**Mycobacterium tuberculosis Rv0635, UPF0336 protein Rv0635**

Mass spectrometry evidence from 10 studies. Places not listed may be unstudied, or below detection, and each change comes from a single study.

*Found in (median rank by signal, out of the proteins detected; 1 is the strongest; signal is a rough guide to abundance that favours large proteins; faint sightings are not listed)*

* cultured cells	#330 of 2100 (10 studies, middle half 250 to 800)

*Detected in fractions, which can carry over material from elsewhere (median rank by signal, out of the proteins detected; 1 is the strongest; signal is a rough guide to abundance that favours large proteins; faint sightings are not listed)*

* cultured cells, culture medium	#130 of 780 (1 study)

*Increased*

* Mycobacterium tuberculosis H37Rv cultures in Sauton's medium | zinc-limited vs zinc-replete medium | 2.1x (n=3)